== CL 34:2_36:3 ==

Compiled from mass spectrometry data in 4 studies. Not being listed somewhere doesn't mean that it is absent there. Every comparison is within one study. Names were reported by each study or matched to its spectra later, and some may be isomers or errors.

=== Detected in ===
• right ventricle (Ovis aries)	2 studies
• adipose tissue (Mus musculus)	1 study
• liver (Mus musculus)	1 study